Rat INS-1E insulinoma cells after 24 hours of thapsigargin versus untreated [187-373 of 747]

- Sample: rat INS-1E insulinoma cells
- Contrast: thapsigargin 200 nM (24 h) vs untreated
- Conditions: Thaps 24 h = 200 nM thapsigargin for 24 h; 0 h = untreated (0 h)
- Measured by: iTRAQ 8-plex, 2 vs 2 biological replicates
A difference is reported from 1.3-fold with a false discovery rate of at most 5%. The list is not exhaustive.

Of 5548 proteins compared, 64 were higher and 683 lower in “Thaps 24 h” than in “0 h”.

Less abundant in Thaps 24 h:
- Gad1 (Glutamate decarboxylase 1) [P18088]; 2.2-fold
- Lamb1 (Protein Lamb1) [D3ZQN7]; 2.2-fold
- Grpel2 (GrpE protein homolog) [D4A676]; 2.2-fold
- Ganab (Alpha glucosidase 2 alpha neutral subunit (Predicted)) [D3ZAN3]; 2.2-fold
- Abca1 (Protein Abca1) [F1LNL3]; 2.2-fold
- Emb (Embigin) [O88775]; 2.2-fold
- Sec14l1 (Protein Sec14l1) [D3ZKG3]; 2.2-fold
- Apmap (Adipocyte plasma membrane-associated protein) [Q7TP48]; 2.2-fold
- Peg3 (Protein phosphatase 1 regulatory subunit 15A) [D4AB33]; 2.2-fold
- Eral1 (GTPase Era, mitochondrial) [Q5EBA0]; 2.1-fold
- Dnajc12 (DnaJ homolog subfamily C member 12) [Q925T0]; 2.1-fold
- Dhcr24 (Delta(24)-sterol reductase) [Q5BQE6]; 2.1-fold
- Selenof (Selenoprotein F) [Q923V8]; 2.1-fold
- Aplp2 (Amyloid-like protein 2) [M0RDX2]; 2.1-fold
- Pwwp3a (PWWP domain-containing DNA repair factor 3A) [B1H224]; 2.1-fold
- Pdss1 (Protein Pdss1) [M0R6Q9]; 2.1-fold
- Slit1 (Slit homolog 1 protein) [F1M450]; 2.1-fold
- Igf2r (Insulin-like growth factor 2 receptor, isoform CRA_b) [G3V824]; 2.1-fold
- Bicd2 (Protein Bicd2) [F7FC29]; 2.1-fold
- Tenm2 (Teneurin-2) [F1M939]; 2.1-fold
- Ptprt (Protein Ptprt) [F1LXJ9]; 2.1-fold
- Rtf2 (Replication termination factor 2) [Q3T1J8]; 2.1-fold
- RGD1310313 (Protein RGD1310313) [D3ZTP3]; 2.1-fold
- Gprasp1 (G protein-coupled receptor associated sorting protein 1) [M0R9R0]; 2.1-fold
- Klhl9 (Kelch-like 9 (Drosophila)) [B5DEL5]; 2.1-fold
- Alkbh7 (Protein Alkbh7) [M0R7T2]; 2.1-fold
- Ntm (Neurotrimin) [G3V964]; 2.1-fold
- Mns1 (Meiosis-specific nuclear structural protein 1) [Q6AXQ8]; 2.1-fold
- Dsg2 (Protein Dsg2) [F1LYX9]; 2.1-fold
- Hap1 (Huntingtin-associated protein 1) [F1LQG0]; 2.1-fold
- Nptxr (Neuronal pentraxin receptor) [F1LSY2]; 2.1-fold
- Pdcl (Phosducin-like protein) [Q63737]; 2.1-fold
- Pcdha6 (Protein Pcdha6) [F7F4E7]; 2-fold
- Gtse1 (Protein Gtse1) [D3ZPA8]; 2-fold
- Tstd2 (Protein Tstd2) [D4ADA5]; 2-fold
- Cdc45 (CDC45 cell division cycle 45-like (S. cerevisiae)) [B1WBZ4]; 2-fold
- Rrm1 (Ribonucleoside-diphosphate reductase) [Q5U2Q5]; 2-fold
- Tpbgl (Protein Gm4980) [F1LVQ8]; 2-fold
- Ppl (Periplakin (Predicted)) [D4A5T8]; 2-fold
- Kdm5c (Protein Kdm5c) [D3ZSP6]; 2-fold
- Tyms (Thymidylate synthase) [P45352]; 2-fold
- Setbp1 (Protein Setbp1) [F1M4Q7]; 2-fold
- Ldlr (Low density lipoprotein receptor, isoform CRA_a) [G3V7A5]; 2-fold
- Fam20c (FAM20C) [B1WBN7]; 2-fold
- Man2b2 (Protein Man2b2) [E9PSK0]; 2-fold
- Vstm2l (Protein Vstm2l) [D3ZDJ6]; 2-fold
- Acss2 (Acyl-CoA synthetase short-chain family member 2 (Predicted)) [G3V9U0]; 2-fold
- Nusap1 (Nucleolar and spindle associated protein 1 (Predicted), isoform CRA_a) [D4AAK2]; 2-fold
- Zfp385a (Protein Zfp385a) [F7FKR3]; 2-fold
- Ubl5 (Protein Ubl5) [A9UMW0]; 1.9-fold
- Supt7l (Protein Supt7l) [B5DF66]; 1.9-fold
- Ripor1 (Rho family-interacting cell polarization regulator 1) [Q4FZU8]; 1.9-fold
- Lpcat1 (Lysophosphatidylcholine acyltransferase 1) [Q1HAQ0]; 1.9-fold
- Soga1 (Protein Soga1) [F1LYJ9]; 1.9-fold
- Slc8a2 (Sodium/calcium exchanger 2) [F1M9A2]; 1.9-fold
- Smoc1 (Protein Smoc1) [F1LSF2]; 1.9-fold
- Tapbp (Protein Tapbp) [Q99JC6]; 1.9-fold
- Galnt10 (Polypeptide N-acetylgalactosaminyltransferase 10) [Q925R7]; 1.9-fold
- Diras1 (Protein Diras1) [D4A304]; 1.9-fold
- Pcdh1 (Protein Pcdh1) [F1M8K1]; 1.9-fold
- Usp20 (Ubiquitin carboxyl-terminal hydrolase) [D3ZLQ8]; 1.9-fold
- Cnnm3 (Protein Cnnm3) [D4ACK7]; 1.9-fold
- Il6st (Interleukin-6 receptor subunit beta) [P40190]; 1.9-fold
- Nfasc (Neurofascin) [D3ZNW5]; 1.9-fold
- Serinc1 (Serine incorporator 1) [Q7TNK0]; 1.9-fold
- LOC686860 (Protein LOC686860) [M0R866]; 1.9-fold
- C3 (Complement C3) [M0RBJ7]; 1.9-fold
- Bsg (Basigin) [P26453]; 1.9-fold
- Ankrd52 (Protein Ankrd52) [D4ACT4]; 1.9-fold
- Ptk7 (Protein Ptk7) [D3ZHG3]; 1.9-fold
- Serpini1 (Neuroserpin) [Q9JLD2]; 1.9-fold
- Pcna (Proliferating cell nuclear antigen) [P04961]; 1.9-fold
- Lman2 (Lman2 protein) [B0BNG3]; 1.9-fold
- Prrc2b (Protein Prrc2b) [D3ZZ51]; 1.9-fold
- Cyp51a1 (Lanosterol 14-alpha demethylase) [Q64654]; 1.9-fold
- Brd7 (Bromodomain containing 7 (Predicted)) [D3ZXX7]; 1.9-fold
- Hydin (Protein Hydin) [F1LSN6]; 1.8-fold
- Trpc4 (Short transient receptor potential channel 4) [Q91ZM0]; 1.8-fold
- Nqo1 (NAD(P)H dehydrogenase [quinone] 1) [P05982]; 1.8-fold
- Ptprf (RCG50226, isoform CRA_a) [G3V8P4]; 1.8-fold
- Sqle (Squalene monooxygenase) [P52020]; 1.8-fold
- Sh3bgr (SH3 domain-binding glutamic acid-rich-like protein) [D4AAC3]; 1.8-fold
- Sesn2 (Protein Sesn2) [B2GUV6]; 1.8-fold
- Ccpg1 (Cell cycle progression 1 (Predicted), isoform CRA_b) [D4AE99]; 1.8-fold
- Med12 (Protein Med12) [D3ZDE6]; 1.8-fold
- Atp8b1 (Phospholipid-transporting ATPase IC) [D4AA47]; 1.8-fold
- Lamc1 (Protein Lamc1) [F1MAA7]; 1.8-fold
- Phf17 (PHD finger protein 17 (Predicted), isoform CRA_a) [D3ZM64]; 1.8-fold
- Cdc42ep4 (CDC42 effector protein (Rho GTPase binding) 4 (Predicted), isoform CRA_a) [B1WC33]; 1.8-fold
- Baz2a (Protein Baz2a) [D3ZJY9]; 1.8-fold
- Fnip1 (Protein Fnip1) [F1LUD4]; 1.8-fold
- Mef2d (Myocyte-specific enhancer factor 2D) [O89038]; 1.8-fold
- Nab1 (NGFI-A-binding protein 1) [Q62722]; 1.8-fold
- Nsd1 (Nuclear receptor binding SET domain protein 1 (Predicted), isoform CRA_a) [D4AA06]; 1.8-fold
- Zfp516 (Protein Zfp516) [D4A239]; 1.8-fold
- Map6 (Microtubule-associated protein 6) [Q63560]; 1.8-fold
- Setd8 (Histone methyltransferase Pr-set7/Set8) [D3ZEB9]; 1.8-fold
- M0R5H9 (Uncharacterized protein); 1.8-fold
- Topors (Protein Topors) [D3ZZE0]; 1.8-fold
- Tmem2 (Protein Tmem2) [D3ZZ19]; 1.8-fold
- Entpd4 (Ectonucleoside triphosphate diphosphohydrolase 4 (Predicted), isoform CRA_a) [D3ZZW3]; 1.8-fold
- Plk1 (Serine/threonine-protein kinase PLK1) [Q62673]; 1.8-fold
- Rit2 (GTP-binding protein Rit2) [Q5BJQ5]; 1.8-fold
- Ndel1 (Nuclear distribution protein nudE-like 1) [Q78PB6]; 1.8-fold
- Sptbn4 (Protein Sptbn4) [F1LSL8]; 1.8-fold
- Neu1 (Neuraminidase 1) [Q6MG70]; 1.8-fold
- Poglut3 (Protein O-glucosyltransferase 3) [Q566E5]; 1.8-fold
- Cdk1 (Cyclin-dependent kinase 1) [P39951]; 1.8-fold
- Cdca5 (Protein Cdca5) [M0R5F5]; 1.8-fold
- Fam171a1 (Protein Fam171a1) [D4A7Y4]; 1.8-fold
- Arhgef16 (LOC687105 protein) [B2GUW2]; 1.8-fold
- Tprg1l (Tumor protein p63-regulated gene 1-like protein) [A8WCF8]; 1.8-fold
- B4galnt1 (Beta-1,4 N-acetylgalactosaminyltransferase 1) [Q10468]; 1.8-fold
- Ankrd11 (Protein Ankrd11) [D3Z8F9]; 1.8-fold
- Armcx3 (Armadillo repeat-containing X-linked protein 3) [Q5XID7]; 1.8-fold
- Nedd4 (E3 ubiquitin-protein ligase NEDD4) [Q62940]; 1.8-fold
- Asb13 (Ankyrin repeat and SOCS box-containing 13 (Predicted), isoform CRA_b) [D3ZEJ6]; 1.8-fold
- Dcaf15 (Protein Dcaf15) [D3ZFW6]; 1.8-fold
- Ubr7 (Protein Ubr7) [Q642A8]; 1.7-fold
- Mkln1 (Muskelin) [Q99PV3]; 1.7-fold
- Rbl2 (Retinoblastoma-like 2, isoform CRA_a) [G3V7P7]; 1.7-fold
- Timm23 (Protein LOC100362432) [Q5XIW0]; 1.7-fold
- Clptm1l (Protein Clptm1l) [D4A416]; 1.7-fold
- Arid3a (Arid3a protein) [B5DEX9]; 1.7-fold
- Kdm4b (Protein Kdm4b) [M0RB75]; 1.7-fold
- Fbxo3 (F-box only protein 3) [D4ABP9]; 1.7-fold
- Zc3h15 (Zinc finger CCCH domain-containing protein 15) [Q6U6G5]; 1.7-fold
- Uggt1 (UDP-glucose:glycoprotein glucosyltransferase 1) [Q9JLA3]; 1.7-fold
- Dda1 (Protein Dda1) [D4AED2]; 1.7-fold
- Bace2 (Beta-secretase 2) [Q6IE75]; 1.7-fold
- Rbbp7 (Histone-binding protein RBBP7) [Q71UF4]; 1.7-fold
- Glul (Glutamine synthetase) [P09606]; 1.7-fold
- Grsf1 (Protein Grsf1) [F1LRK4]; 1.7-fold
- Prr14l (Protein Prr14l) [M0RAJ5]; 1.7-fold
- Abca5 (ATP-binding cassette sub-family A member 5) [M0RA83]; 1.7-fold
- Drg1 (Protein Drg1) [F7ELI0]; 1.7-fold
- LOC100911660 (Protein Hells) [M0R3Y7]; 1.7-fold
- Acox1 (Acyl-coenzyme A oxidase) [F1LQC1]; 1.7-fold
- Slc6a17 (Sodium-dependent neutral amino acid transporter SLC6A17) [P31662]; 1.7-fold
- Chka (Choline kinase alpha) [Q01134]; 1.7-fold
- Sdf4 (45 kDa calcium-binding protein) [Q91ZS3]; 1.7-fold
- Jup (Junction plakoglobin) [Q6P0K8]; 1.7-fold
- Pam (Peptidyl-glycine alpha-amidating monooxygenase) [D4A1N9]; 1.7-fold
- Enc1 (Nuclear restricted protein in brain) [Q6DKY8]; 1.7-fold
- Bfar (Bifunctional apoptosis regulator) [Q5PQN2]; 1.7-fold
- Snap25 (Synaptosomal-associated protein 25) [P60881]; 1.7-fold
- Ptgs1 (Prostaglandin G/H synthase 1) [Q63921]; 1.7-fold
- Aldoc (Fructose-bisphosphate aldolase C) [P09117]; 1.7-fold
- C2cd4b (Protein C2cd4b) [D3ZDJ2]; 1.7-fold
- Ids (Protein Ids) [F1LLW8]; 1.7-fold
- Trim26 (Tripartite motif-containing protein 26) [P62603]; 1.7-fold
- Slc4a2 (Anion exchange protein 2) [P23347]; 1.7-fold
- Csnk1e (Casein kinase 1 epsilon) [Q9JJ76]; 1.7-fold
- Ankrd46 (Ankyrin repeat domain-containing protein 46) [Q76K24]; 1.7-fold
- Icoslg (Protein Icoslg) [F1LVL2]; 1.7-fold
- Tmod1 (Tropomodulin-1) [P70567]; 1.7-fold
- Ntn1 (Netrin-1) [F1LPC8]; 1.7-fold
- Rbbp4 (Protein Rbbp4) [B5DFB2]; 1.7-fold
- Tgfb2 (Transforming growth factor beta-2 proprotein) [Q07257]; 1.7-fold
- Eepd1 (Endonuclease/exonuclease/phosphatase family domain-containing protein 1) [Q5XI74]; 1.7-fold
- Idi1 (Isopentenyl-diphosphate Delta-isomerase 1) [O35760]; 1.7-fold
- Slco3a1 (Solute carrier organic anion transporter family member 3A1) [D3ZTH7]; 1.7-fold
- Hsd17b7 (3-keto-steroid reductase/17-beta-hydroxysteroid dehydrogenase 7) [Q62904]; 1.7-fold
- Yaf2 (Protein Yaf2) [D3ZII7]; 1.7-fold
- Rnf112 (RING finger protein 112) [O70418]; 1.7-fold
- Frmd8 (FERM domain-containing protein 8) [Q5U2R3]; 1.7-fold
- St3gal5 (Lactosylceramide alpha-2,3-sialyltransferase) [Q68G12]; 1.7-fold
- Podxl2 (Podocalyxin-like 2) [B1WC18]; 1.7-fold
- Syne2 (Uncharacterized protein) [D4ABE6]; 1.7-fold
- Herc2 (Hect (Homologous to the E6-AP (UBE3A) carboxyl terminus) domain and RCC1 (CHC1)-like domain (RLD) 2 (Predicted)) [D4ACN3]; 1.7-fold
- Chrd (Chordin) [Q63148]; 1.7-fold
- Rrbp1 (Protein Rrbp1) [F1M5X1]; 1.7-fold
- Limd2 (LIM domain-containing protein 2) [Q4KM31]; 1.7-fold
- RGD1309926 (Protein RGD1309926) [D3ZAF9]; 1.7-fold
- Mark4 (Protein Mark4) [D4A6T9]; 1.7-fold
- Bcar1 (Breast cancer anti-estrogen resistance 1, isoform CRA_a) [F1LVA8]; 1.6-fold
- LOC680039 (Protein LOC680039) [D3ZYT3]; 1.6-fold
- Dnajb6 (DnaJ homolog subfamily B member 6) [Q6AYU3]; 1.6-fold
- Ptpn4 (Tyrosine-protein phosphatase non-receptor type) [G3V6B9]; 1.6-fold
- Secisbp2l (Protein Secisbp2l) [D4A7V0]; 1.6-fold
- Arhgap32 (Protein Arhgap32) [F1MAK3]; 1.6-fold
- Glg1 (Golgi apparatus protein 1) [G3V8G5]; 1.6-fold
- Krt7 (Keratin complex 2, basic, gene 7, isoform CRA_a) [G3V712]; 1.6-fold
- B3gnt1 (Protein B3gnt1) [D3ZHA1]; 1.6-fold
- Cyth2 (Cytohesin-2) [F1LSU6]; 1.6-fold
- Csrp2 (Cysteine and glycine-rich protein 2) [G3V9V9]; 1.6-fold
- Lats1 (Protein Lats1) [F1M2K4]; 1.6-fold